Compounds identified in dill pickles (Cucumis sativus)

Dill pickles, cucumbers preserved in a seasoned brine, were extracted with ethanol and analysed by reverse-phase liquid chromatography with tandem mass spectrometry in positive ion mode. Compounds were named by matching fragment spectra to reference libraries. Pickling brines commonly contain spices such as peppercorns, garlic and mustard seed alongside dill.

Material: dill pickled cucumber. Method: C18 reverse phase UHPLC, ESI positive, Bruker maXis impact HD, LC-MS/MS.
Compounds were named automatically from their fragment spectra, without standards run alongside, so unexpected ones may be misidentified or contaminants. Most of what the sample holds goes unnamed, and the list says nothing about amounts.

• Glutamyl-S-allylcysteine
• N-Acetyltryptamine
• Phenylalanine
• Piperanine
• Piperine
• Piperolein B
• Piperylin
• Sinapine
• Tryptophan

Several matches come from the seasoning and not the cucumber: piperine, piperanine, piperolein B and piperylin are black pepper amides, glutamyl-S-allylcysteine is a garlic sulfur compound, and sinapine is typical of mustard seed.